**Pseudomonas aeruginosa PA2949, Probable lipase [G3XCU7]**

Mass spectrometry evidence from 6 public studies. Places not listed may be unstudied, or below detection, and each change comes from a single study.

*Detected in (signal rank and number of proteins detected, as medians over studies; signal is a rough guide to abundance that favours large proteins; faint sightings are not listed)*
• cultured cells — no. 1700 of 3800 (4 studies, 1200 to 1900)
• cultured cells (Pseudomonas aeruginosa with Pseudomonas phage WCHPA-P1) — no. 1800 of 3400 (1 study)

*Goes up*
• carbenicillin (4 h) vs untreated 4 h control, in Pseudomonas aeruginosa clinical isolate LESB58 grown in cation-adjusted Mueller-Hinton broth: 4x (n=4)

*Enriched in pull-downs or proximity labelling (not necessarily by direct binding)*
• 10 µM D3 probe enrichment vs DMSO, in streptavidin enrichments of D3 probe-labelled proteins from Pseudomonas aeruginosa PAO1 cells: 13x (n=4)